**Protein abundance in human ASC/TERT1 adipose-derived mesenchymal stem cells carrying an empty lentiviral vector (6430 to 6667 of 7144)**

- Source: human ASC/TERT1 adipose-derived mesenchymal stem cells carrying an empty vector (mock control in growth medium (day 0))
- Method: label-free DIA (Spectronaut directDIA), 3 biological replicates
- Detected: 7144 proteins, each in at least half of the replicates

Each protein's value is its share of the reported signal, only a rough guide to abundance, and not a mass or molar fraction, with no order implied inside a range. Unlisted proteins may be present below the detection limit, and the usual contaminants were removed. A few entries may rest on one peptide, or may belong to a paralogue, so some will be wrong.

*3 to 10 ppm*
- ZNF516

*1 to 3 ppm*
- ABCA1
- ADARB1
- ADH6
- AEBP1
- AGPAT4
- AKAP1
- AMFR
- ANKRD13D
- ANKS1A
- APLP2
- ARMC3
- ARMCX2
- ASAP3
- ATG16L2
- ATP1B1
- ATXN1L
- AXL
- BACH1
- BAZ2A
- BCHE
- BCL2L2
- BMP1
- CADPS
- CAP2
- CASC3
- CASTOR2
- CCDC102A
- CCDC28A
- CCDC82
- CCDC9B
- CENPE
- CENPK
- CEP131
- CEP192
- CEP350
- CERS2
- CFAP74
- CFB
- CHAF1A
- CHD1
- CIT
- CLEC16A
- CLIC2
- CLYBL
- CMC1
- CNST
- COPS9
- CTNNAL1
- DCAF10
- DDX51
- DEPDC5
- DHODH
- DMXL2
- DSN1
- DTWD1
- EDEM1
- EFCAB14
- EFEMP1
- ELL
- ELOA2
- ENTPD5
- ERCC4
- ESS2
- EVI5
- EXTL3
- EYA4
- F8
- FAIM
- FAM118A
- FAM167A
- FAM193B
- FAM89B
- FBXL7
- FBXO17
- FBXO42
- FBXO45
- FBXW11
- FCHO1
- FERRY3
- FHIP1B
- FILIP1L
- FOXJ3
- FOXO3
- FSAF1
- FST
- GAN
- GDF6
- GIMAP4
- GLI3
- GPATCH11
- H2BK1
- HACD2
- HACL1
- HAUS1
- HEYL
- HIVEP2
- HKDC1
- HMG20B
- IFT70A
- IGFBP4
- IQCD
- ITPR1
- IVNS1ABP
- JAGN1
- JAKMIP3
- JUNB
- KIF16B
- KLHL9
- LETMD1
- LHFPL6
- LOXL1
- LOXL3
- LZTR1
- MACO1
- MAN2A2
- MAP9
- MDN1
- MED21
- MED6
- MED7
- MFSD10
- MOCOS
- MPLKIP
- MRGBP
- MT-ND5
- MTURN
- NAB1
- NABP2
- NACC2
- NBR1
- NEBL
- NID1
- NOS3
- NOX4
- NPHP3
- NTM
- NUDT6
- NUF2
- OMA1
- OSCP1
- PARD3B
- PARL
- PDF
- PEX12
- PGS1
- PHF12
- PIBF1
- PIKFYVE
- PKLR
- PLIN4
- POLA2
- PPTC7
- PRC1
- PRIM1
- PRKD1
- PRXL2B
- PSMG4
- PTGFRN
- PTPRE
- PUS3
- PYURF
- R3HDM2
- RAB3IL1
- RBM45
- RBM4B
- RBM6
- RBMS3
- RETREG2
- RIF1
- RIN2
- RMDN2
- RNF167
- RNF170
- RNPC3
- RPP14
- RYBP
- S100A9
- SAMTOR
- SCAF1
- SCAP
- SELENOT
- SELENOW
- SEMA3C
- SEMA5A
- SETD2
- SH3RF1
- SIAH1
- SIGMAR1
- SIRT1
- SLC20A1
- SLC25A52/SLC25A51
- SLC8B1
- SLIT2
- SLU7
- SMARCAD1
- SMARCD1
- SMDT1
- SNX13
- SNX21
- SOCS5
- SP110
- SPESP1
- SPHK1
- SPRY4
- ST3GAL2
- STEAP1
- STIM2
- SUOX
- SYNJ1
- TADA3
- TAF9B
- TDRD3
- TGFBRAP1
- THBS2
- TIMMDC1
- TLCD3A
- TMEM222
- TMEM237
- TMEM9B
- TMPPE
- TNFSF13B
- TRAF3IP1
- TRMT2A
- TRPT1
- TYSND1
- TYW5
- UCKL1
- VLDLR
- VOPP1
- WASF1
- YAF2
- ZBTB21
- ZDHHC8
- ZMIZ2
- ZMYM3
- ZNF24
- ZNF827